## Library-matched metabolites in human stool swab extracts

Stool swabs from participants in a citizen-science gut microbiome project were extracted with 90% ethanol and analysed by reverse-phase LC-MS/MS. Compounds were named by matching fragmentation spectra to reference libraries. The participants had been chosen from the extremes of dietary plant diversity: those eating more than 30 types of plants per week and those eating fewer than 10.

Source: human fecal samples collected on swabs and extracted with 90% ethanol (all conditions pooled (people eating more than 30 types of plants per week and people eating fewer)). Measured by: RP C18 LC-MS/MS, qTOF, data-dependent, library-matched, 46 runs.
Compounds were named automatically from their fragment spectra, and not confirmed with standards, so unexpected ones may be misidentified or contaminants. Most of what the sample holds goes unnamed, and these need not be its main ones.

* 12-Ketolithocholic acid: found in 11 of 46 runs
* Piperine: found in 6 of 46 runs
* Tryptophan: found in 4 of 46 runs
* 3a-7,12-Diketo-cholanic acid: found in 3 of 46 runs

Two of the matches, 12-ketolithocholic acid and 3a-7,12-diketocholanic acid, are oxidized bile acids that form when gut bacteria modify bile acids secreted by the host. Piperine is the pungent alkaloid of black pepper and most likely comes from the diet. Samples were mailed at room temperature, so some microbial metabolism may have continued after collection.